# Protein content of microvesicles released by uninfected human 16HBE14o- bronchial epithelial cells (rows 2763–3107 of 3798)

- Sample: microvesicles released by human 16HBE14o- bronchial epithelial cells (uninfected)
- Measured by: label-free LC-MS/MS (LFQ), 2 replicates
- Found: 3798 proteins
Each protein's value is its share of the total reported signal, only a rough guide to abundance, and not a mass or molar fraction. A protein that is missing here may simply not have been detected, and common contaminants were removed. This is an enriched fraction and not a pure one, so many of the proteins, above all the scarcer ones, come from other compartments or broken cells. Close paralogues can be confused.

rank	gene	abundance (ppm)	seen_in	annotated_in
2763	THOC2	33	2/2	nucleus and cytoplasm
2764	RAB5A	33	2/2	cell membrane and early endosome membrane
2765	KCMF1	33	2/2	cytoplasm and late endosome
2766	TRIM16	33	2/2	cytoplasm
2767	GTPBP3	33	2/2	mitochondrion and cytoplasm
2768	PPP4R2	33	2/2	cytoplasm and cytoskeleton
2769	SPRYD7	33	2/2	
2770	PPP4R3A	33	2/2	cytoplasm and cytoskeleton
2771	ASH2L	33	2/2	nucleus
2772	PDIA5	33	2/2	endoplasmic reticulum
2773	PLCB3	33	2/2	cytoplasm and membrane
2774	MPI	33	2/2	cytoplasm
2775	CFAP20	33	2/2	nucleus and cytoplasm
2776	GDA	33	2/2	
2777	NAA25	33	2/2	cytoplasm
2778	SERPINB1	33	2/2	secreted and cytoplasm
2779	CARM1	33	2/2	nucleus and cytoplasm
2780	ZW10	33	2/2	cytoplasm and endoplasmic reticulum
2781	RPAP3	33	2/2	
2782	HELZ2	33	2/2	cytoplasm
2783	TOE1	33	2/2	nucleus and nucleolus
2784	ATAD2	33	2/2	nucleus
2785	DLG1	33	2/2	cell membrane and basolateral cell membrane
2786	ARHGEF7	33	2/2	cell junction and focal adhesion
2787	DIP2B	33	2/2	cell projection and dendrite
2788	PTPN12	33	2/2	cytoplasm and cell junction
2789	PDLIM2	33	2/2	cytoplasm and nucleus
2790	TPX2	33	2/2	nucleus and cytoplasm
2791	NFYC	33	2/2	nucleus
2792	VPS36	33	2/2	cytoplasm and endosome
2793	CARS2	33	2/2	mitochondrion
2794	POLDIP3	33	2/2	nucleus and cytoplasm
2795	L1CAM	33	2/2	cell membrane and cell projection
2796	NFKBIE	33	2/2	cytoplasm
2797	PUS1	33	2/2	mitochondrion and nucleus
2798	YTHDC1	33	2/2	nucleus
2799	ATG4B	33	2/2	cytoplasm and cytosol
2800	KCTD5	33	2/2	cytoplasm and cytosol
2801	GID8	33	2/2	cytoplasm and nucleus
2802	PPT1	33	2/2	lysosome and secreted
2803	CAVIN3	33	2/2	cytoplasm and membrane
2804	ABCD1	33	2/2	peroxisome and mitochondrion
2805	MON2	33	2/2	early endosome membrane
2806	STK38	33	2/2	nucleus and cytoplasm
2807	TRIM33	33	2/2	nucleus
2808	RHPN2	33	2/2	cytoplasm and perinuclear region
2809	GTF3C5	33	2/2	nucleus
2810	MRPL42	33	2/2	mitochondrion
2811	CSRP2	33	2/2	nucleus
2812	SMPDL3B	33	2/2	secreted and cell membrane
2813	THEM6	32	2/2	secreted
2814	UBE4B	32	2/2	cytoplasm and nucleus
2815	CLCC1	32	2/2	endoplasmic reticulum
2816	AP1M1	32	2/2	Golgi and cytoplasmic vesicle
2817	GDI1	32	2/2	cytoplasm and Golgi
2818	NUDT19	32	2/2	peroxisome
2819	WAPL	32	2/2	nucleus and chromosome
2820	CTR9	32	2/2	nucleus
2821	NUP214	32	2/2	nucleus and nuclear pore complex
2822	OASL	32	2/2	nucleus and nucleolus
2823	MMP14	32	2/2	cell membrane and melanosome
2824	PRIM2	32	2/2	
2825	AHCTF1	32	2/2	cytoplasm and nucleus
2826	CMAS	32	2/2	nucleus
2827	MRRF	32	2/2	mitochondrion
2828	HSPA4L	32	2/2	cytoplasm and nucleus
2829	DIMT1	32	2/2	nucleus and nucleoplasm
2830	RAB8B	32	2/2	cell membrane and cytoplasmic vesicle
2831	CTSA	32	1/2	lysosome
2832	HMCES	32	2/2	chromosome
2833	CCDC86	32	2/2	nucleus and chromosome
2834	SNW1	32	2/2	nucleus
2835	TMEM62	32	2/2	membrane
2836	BAG5	32	2/2	
2837	VRK2	32	2/2	cytoplasm and endoplasmic reticulum
2838	WASF2	32	2/2	cytoplasm and cytoskeleton
2839	SPOUT1	32	2/2	cytoplasm and cytoskeleton
2840	MT-ND4	32	2/2	mitochondrion
2841	HEATR3	32	2/2	
2842	MED22	32	2/2	nucleus
2843	WDR70	32	2/2	
2844	GLMN	32	2/2	
2845	C12orf57	32	2/2	cytoplasm
2846	C17orf75	32	2/2	Golgi and cytoplasmic vesicle
2847	SRR	32	2/2	
2848	NPC1	32	2/2	late endosome membrane and lysosome
2849	TRAF2	32	2/2	cytoplasm
2850	PSMG2	32	2/2	nucleus
2851	IRF2BP2	32	2/2	cytoplasm and nucleus
2852	POLR1G	32	2/2	nucleus and nucleolus
2853	VPS28	32	2/2	cell membrane and late endosome membrane
2854	LAD1	32	2/2	secreted and extracellular space
2855	KIAA2013	32	2/2	membrane
2856	IMPDH1	32	2/2	cytoplasm and nucleus
2857	CEMIP2	32	2/2	cell membrane
2858	SYAP1	32	2/2	cytoplasm and perinuclear region
2859	GTF2B	32	2/2	nucleus and chromosome
2860	QNG1	32	2/2	
2861	ACTB	32	2/2	
2862	EXOC5	31	2/2	cytoplasm and midbody
2863	TSEN34	31	2/2	nucleus and nucleolus
2864	SPRYD4	31	2/2	
2865	YME1L1	31	2/2	mitochondrion
2866	CDC27	31	2/2	nucleus and cytoplasm
2867	HDAC6	31	2/2	cytoplasm and cytoskeleton
2868	NUBP1	31	2/2	cytoplasm and nucleus
2869	POP1	31	2/2	nucleus and nucleolus
2870	TTC27	31	2/2	
2871	MED17	31	2/2	nucleus
2872	TRIP12	31	2/2	nucleus and nucleoplasm
2873	NR2F2/NR2F1	31	2/2	nucleus
2874	COMMD3	31	2/2	cytoplasm and nucleus
2875	MFN2	31	2/2	mitochondrion
2876	LAMTOR2	31	2/2	late endosome membrane and lysosome
2877	NLE1	31	2/2	nucleus and nucleolus
2878	BUD23	31	2/2	nucleus and nucleoplasm
2879	ZC3H14	31	2/2	nucleus and cytoplasm
2880	OS9	31	2/2	endoplasmic reticulum
2881	COL4A2	31	2/2	secreted and extracellular space
2882	ISCU	31	2/2	mitochondrion and cytoplasm
2883	SUPT6H	31	2/2	nucleus
2884	MAPRE2	31	2/2	cytoplasm and cytoskeleton
2885	IPO11	31	2/2	cytoplasm and nucleus
2886	COG2	31	2/2	Golgi
2887	XPNPEP1	31	2/2	cytoplasm and cytosol
2888	GFM2	31	2/2	mitochondrion
2889	LIPA	31	2/2	lysosome
2890	UBAC2	31	2/2	endoplasmic reticulum
2891	C21orf59	31	2/2	
2892	C8orf82	31	2/2	
2893	NEMF	31	2/2	cytoplasm and cytosol
2894	TSPAN13	31	2/2	membrane
2895	NCAPG2	31	2/2	nucleus
2896	UBQLN4	31	2/2	nucleus and cytoplasm
2897	EPS8L1	31	2/2	cytoplasm
2898	DPF2	31	2/2	nucleus and cytoplasm
2899	SP100	31	2/2	nucleus and pml body
2900	NRBP1	31	2/2	cytoplasm and cell cortex
2901	GIT1	31	2/2	cytoplasm and synapse
2902	RING1	30	2/2	nucleus
2903	CHAMP1	30	2/2	nucleus and chromosome
2904	PSAT1	30	2/2	
2905	FAM114A1	30	2/2	cytoplasm
2906	CYRIB	30	2/2	membrane and mitochondrion
2907	BABAM2	30	2/2	cytoplasm and nucleus
2908	LRWD1	30	2/2	nucleus and chromosome
2909	UQCC1	30	2/2	mitochondrion and cytoplasmic vesicle
2910	POLR2A	30	2/2	nucleus and cytoplasm
2911	CSK	30	2/2	cytoplasm and cell membrane
2912	FUCA1	30	2/2	lysosome
2913	C2orf49	30	2/2	nucleus
2914	USP24	30	2/2	
2915	BCKDK	30	2/2	mitochondrion
2916	SMPD4	30	2/2	endoplasmic reticulum and Golgi
2917	MOSPD2	30	2/2	endoplasmic reticulum
2918	BRD4	30	2/2	nucleus and chromosome
2919	FMR1	30	2/2	cytoplasm and cytoplasmic ribonucleoprotein granule
2920	TACC1	30	2/2	cytoplasm and nucleus
2921	VWA8	30	2/2	mitochondrion and peroxisome
2922	ATG5	30	2/2	cytoplasm and preautophagosomal structure membrane
2923	NDUFAF4	30	2/2	mitochondrion and membrane
2924	HSD17B7	30	2/2	endoplasmic reticulum
2925	LRRC57	30	2/2	membrane
2926	GTPBP6	30	2/2	
2927	PDCD2L	30	2/2	
2928	PRKACA/PRKACB/PRKACG	30	2/2	cytoplasm and cell membrane
2929	STK4	30	2/2	cytoplasm and nucleus
2930	TFB2M	30	2/2	mitochondrion
2931	RBFOX1	30	2/2	nucleus and cytoplasm
2932	OVCA2	30	2/2	
2933	CNPY3	30	2/2	endoplasmic reticulum
2934	YLPM1	30	2/2	nucleus
2935	DCP1A	30	2/2	cytoplasm and p-body
2936	NUMBL	30	2/2	cytoplasm
2937	ORC5	30	2/2	nucleus and chromosome
2938	CHD1	30	2/2	nucleus and cytoplasm
2939	EXOC8	30	2/2	cytoplasm and perinuclear region
2940	MIS18A	30	2/2	nucleus and chromosome
2941	NDC80	30	2/2	nucleus and chromosome
2942	GGCT	30	2/2	
2943	DDX41	30	2/2	nucleus and cytoplasm
2944	SNX4	30	2/2	early endosome membrane
2945	CPD	30	2/2	cell membrane
2946	ZC3H7B	30	2/2	nucleus
2947	GOLGA7	30	2/2	Golgi
2948	CYP20A1	30	2/2	membrane
2949	TNKS1BP1	30	2/2	nucleus and cytoplasm
2950	CPVL	30	2/2	
2951	PIK3C3	30	2/2	midbody and late endosome
2952	CHD2	30	2/2	nucleus
2953	UBR7	29	1/2	
2954	SORBS3	29	2/2	cell junction and cytoplasm
2955	LRRC1	29	2/2	cytoplasm and membrane
2956	SLC4A1AP	29	2/2	nucleus and cytoplasm
2957	SMARCB1	29	2/2	nucleus
2958	SMARCA2	29	2/2	nucleus
2959	TSNAX	29	2/2	cytoplasm and perinuclear region
2960	GPR107	29	2/2	cell membrane and Golgi
2961	DOCK7	29	2/2	cell projection and axon
2962	GUSB	29	2/2	lysosome
2963	RBMS1	29	2/2	nucleus
2964	TIMM22	29	1/2	mitochondrion
2965	RAVER1	29	2/2	nucleus and cytoplasm
2966	NOP16	29	2/2	nucleus and nucleolus
2967	UBE3C	29	2/2	
2968	PTK2	29	2/2	cell junction and focal adhesion
2969	RTF2	29	2/2	chromosome
2970	ECD	29	2/2	cytoplasm and nucleus
2971	LIG3	29	2/2	mitochondrion and nucleus
2972	TBC1D24	29	2/2	cell membrane and cytoplasm
2973	DNAJB14	29	2/2	endoplasmic reticulum and nucleus
2974	VPS37B	29	2/2	late endosome membrane
2975	ARFIP2	29	2/2	Golgi
2976	NT5DC1	29	2/2	
2977	UBR1	29	2/2	cytoplasm and cytosol
2978	ISYNA1	29	2/2	cytoplasm
2979	HIBCH	29	2/2	mitochondrion
2980	GTF2F1	29	2/2	nucleus
2981	PALS1	29	2/2	Golgi and cell membrane
2982	ITSN2	29	2/2	cytoplasm
2983	AFG2A	29	2/2	cytoplasm and mitochondrion
2984	UFSP2	29	2/2	endoplasmic reticulum and cytoplasm
2985	PPM1B	29	2/2	cytoplasm and cytosol
2986	CDCP1	29	2/2	cell membrane and secreted
2987	SLC27A2	29	2/2	endoplasmic reticulum and peroxisome
2988	HSPA2	29	2/2	cytoplasm and cytoskeleton
2989	UNC119B	29	2/2	cell projection and cilium
2990	SGPP1	29	2/2	endoplasmic reticulum and cell membrane
2991	EFL1	29	2/2	
2992	TMUB1	29	2/2	membrane and postsynaptic cell membrane
2993	GLYR1	29	2/2	nucleus and chromosome
2994	RANBP10	29	2/2	cytoplasm and cytosol
2995	XPO4	29	2/2	cytoplasm and nucleus
2996	PAPSS2	29	2/2	
2997	NUF2	29	2/2	nucleus and chromosome
2998	B4GALT1	29	2/2	Golgi and cell membrane
2999	LSM1	29	2/2	cytoplasm and p-body
3000	MMS19	29	2/2	nucleus and cytoplasm
3001	SHTN1	29	2/2	perikaryon and cell projection
3002	ORC3	28	2/2	nucleus and chromosome
3003	RAB34	28	2/2	cytoplasm and Golgi
3004	GNPDA1/GNPDA2	28	2/2	cytoplasm
3005	TXNDC15	28	2/2	cell projection and cilium membrane
3006	ARFRP1	28	2/2	Golgi
3007	LYRM7	28	2/2	mitochondrion
3008	RCE1	28	2/2	endoplasmic reticulum
3009	SMARCAD1	28	2/2	nucleus and chromosome
3010	RRP15	28	2/2	
3011	ORC4	28	2/2	nucleus
3012	DCAF13	28	2/2	nucleus and nucleolus
3013	CKAP2	28	2/2	cytoplasm and cytoskeleton
3014	PRR11	28	2/2	cytoplasm and nucleus
3015	PBXIP1	28	2/2	cytoplasm and cytoskeleton
3016	GOT1	28	1/2	cytoplasm
3017	ARMCX3	28	2/2	mitochondrion and cytoplasm
3018	GABPA	28	2/2	nucleus
3019	TGFBI	28	2/2	secreted and extracellular space
3020	TMBIM1	28	2/2	membrane and lysosome
3021	ROCK2	28	2/2	cytoplasm and cell membrane
3022	REPS1	28	2/2	membrane and clathrin-coated pit
3023	ENOPH1	28	2/2	cytoplasm and nucleus
3024	NFATC2	28	2/2	cytoplasm and nucleus
3025	PAK4	28	2/2	cytoplasm
3026	DOHH	28	1/2	
3027	CCDC9B	28	2/2	
3028	GTF2A1	28	2/2	nucleus
3029	EXOC2	28	2/2	midbody and midbody ring
3030	MTPAP	28	2/2	cytoplasm and mitochondrion
3031	DPP9	28	2/2	cytoplasm and cytosol
3032	PSMB10	28	2/2	cytoplasm and nucleus
3033	MRPL54	28	2/2	mitochondrion
3034	FKBP5	28	2/2	cytoplasm and nucleus
3035	QRSL1	28	2/2	mitochondrion
3036	TRIP11	28	2/2	Golgi and cytoplasm
3037	MED23	28	2/2	nucleus
3038	SCO2	28	2/2	mitochondrion
3039	TNFRSF10B	28	2/2	membrane
3040	CNOT7	28	2/2	nucleus and cytoplasm
3041	CAT	28	2/2	peroxisome
3042	NIBAN1	28	2/2	cytoplasm and membrane
3043	CRAT	28	2/2	endoplasmic reticulum and peroxisome
3044	EARS2	28	2/2	mitochondrion
3045	GTF3C2	28	2/2	nucleus
3046	MOCS3	28	2/2	cytoplasm and cytosol
3047	SLC4A2	28	2/2	apical cell membrane and basolateral cell membrane
3048	MED4	28	2/2	nucleus
3049	NEDD4	28	2/2	cytoplasm and nucleus
3050	SH2D4A	28	2/2	cytoplasm
3051	NTPCR	28	2/2	
3052	NENF	28	2/2	secreted and extracellular space
3053	GPR180	28	2/2	membrane
3054	BRCC3	28	2/2	nucleus and cytoplasm
3055	TBC1D9B	28	2/2	membrane
3056	HMMR	28	2/2	cell surface and cytoplasm
3057	MRPL14	27	2/2	mitochondrion
3058	DCUN1D1	27	2/2	nucleus and cytoplasm
3059	PATL1	27	2/2	cytoplasm and p-body
3060	DHRS7B	27	2/2	endoplasmic reticulum
3061	RNF40	27	2/2	nucleus
3062	SERPINB8	27	2/2	cytoplasm
3063	THOC1	27	2/2	nucleus and nucleoplasm
3064	GNL3L	27	2/2	nucleus and nucleolus
3065	ARAF	27	2/2	
3066	TRMU	27	2/2	mitochondrion
3067	RAD21	27	2/2	nucleus and chromosome
3068	SPART	27	2/2	cytoplasm and midbody
3069	RRAS	27	2/2	cell membrane
3070	MED15	27	2/2	cytoplasm and nucleus
3071	USP48	27	2/2	cytoplasm and nucleus
3072	CNDP2	27	2/2	cytoplasm
3073	ADAM8	27	2/2	membrane
3074	COMMD4	27	2/2	cytoplasm and nucleus
3075	ALDH1B1	27	2/2	mitochondrion
3076	EIF2D	27	2/2	cytoplasm
3077	DHX37	27	2/2	nucleus and nucleolus
3078	COG5	27	2/2	cytoplasm and cytosol
3079	DDX10	27	2/2	cytoplasm and nucleus
3080	DHX38	27	2/2	nucleus
3081	MCAT	27	2/2	mitochondrion
3082	NNMT	27	2/2	cytoplasm
3083	MAPK13	27	2/2	
3084	CRTAP	27	2/2	secreted and extracellular space
3085	MGME1	27	2/2	mitochondrion
3086	SREK1	27	2/2	nucleus
3087	MX1	27	2/2	cytoplasm and endoplasmic reticulum
3088	PHLDB2	27	2/2	cytoplasm and cell cortex
3089	AP1G2	27	2/2	Golgi and cytoplasmic vesicle membrane
3090	RAB23	27	2/2	cell membrane and cytoplasm
3091	JPH2	27	2/2	cell membrane and sarcoplasmic reticulum membrane
3092	GOLT1B	27	2/2	Golgi
3093	TMEM181	27	2/2	membrane
3094	ARHGEF16	27	2/2	cytoplasm
3095	MED20	27	2/2	nucleus
3096	SIN3A	27	2/2	nucleus and nucleolus
3097	VPS45	27	2/2	Golgi and endosome membrane
3098	WASHC5	27	2/2	cytoplasm and cytosol
3099	MDC1	27	2/2	nucleus and chromosome
3100	QRICH1	27	2/2	nucleus and cytoplasm
3101	KIF22	27	2/2	nucleus and cytoplasm
3102	RCOR1	27	2/2	nucleus
3103	FOXK1	26	2/2	nucleus and cytoplasm
3104	ENAH	26	2/2	cytoplasm and cytoskeleton
3105	TNPO2	26	2/2	cytoplasm and nucleus
3106	TTC4	26	2/2	nucleus and nucleoplasm
3107	MAP4K3	26	2/2	